# ApepP – Xaa-Pro aminopeptidase ApepP in Drosophila melanogaster

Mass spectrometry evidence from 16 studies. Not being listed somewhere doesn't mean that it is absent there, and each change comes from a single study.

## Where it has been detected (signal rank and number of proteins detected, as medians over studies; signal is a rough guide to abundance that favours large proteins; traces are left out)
* preblastoderm embryo extract — rank 260 of 2500 (1 study)
* prepupa — rank 740 of 6900 (1 study)
* testis — rank 690 of 5700 (1 study)
* embryo — rank 390 of 1600 (1 study)
* S2 cells (Drosophila melanogaster with Cricket paralysis virus) — rank 400 of 1400 (1 study)
* S2 cells — rank 420 of 1400 (1 study)
* midgut — rank 450 of 1400 (3 studies, 320 to 470)
* larva — rank 1000 of 5100 (2 studies, 690 to 1300)
* whole body — rank 1100 of 4900 (2 studies, 880 to 1400)
* head — rank 1400 of 4600 (4 studies, 500 to 1700)
* flight muscle — rank 1200 of 2200 (1 study)
* S2R+ cells — rank 2300 of 4200 (1 study)

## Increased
* Fl(2)d knockdown vs lacZ control knockdown, in Drosophila S2R+ cells: 1.6× (n=4)